Title: Metabolites identified in cooked cucumber prepared with added fat

A dish of cucumber cooked with added fat was extracted with ethanol and analysed by reversed-phase liquid chromatography with positive-mode tandem mass spectrometry. Compounds were named by matching their fragment spectra to reference libraries, so the list covers only a small part of what the food contains. The sample comes from a broad survey of everyday foods and dishes.

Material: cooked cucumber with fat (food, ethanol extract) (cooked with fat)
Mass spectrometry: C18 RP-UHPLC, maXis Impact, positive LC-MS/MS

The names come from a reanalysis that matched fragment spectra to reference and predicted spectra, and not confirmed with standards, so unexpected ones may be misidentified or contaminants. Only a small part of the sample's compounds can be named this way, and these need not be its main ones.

Glu-Tyr; Glycerophosphocholine; Tryptophan; Tyrosine; Tyrosyl-proline.

The identifications are mostly aromatic amino acids and short peptides containing tyrosine. Glycerophosphocholine is a water-soluble breakdown product of phosphatidylcholine.